Title: Cricetulus griseus Psma1 (Proteasome subunit alpha type)

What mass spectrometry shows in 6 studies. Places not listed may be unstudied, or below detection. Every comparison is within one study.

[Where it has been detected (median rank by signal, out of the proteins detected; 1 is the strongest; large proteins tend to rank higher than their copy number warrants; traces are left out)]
* CHO cells — rank 74 of 1100 (1 study)
* CHO-K1 cells — rank 370 of 3700 (4 studies, 280 to 680)
* CHO-K1GS cells — rank 1300 of 4700 (1 study)

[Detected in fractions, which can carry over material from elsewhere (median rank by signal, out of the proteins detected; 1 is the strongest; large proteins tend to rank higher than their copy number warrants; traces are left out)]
* CHO cells, culture medium — rank 92 of 1400 (1 study)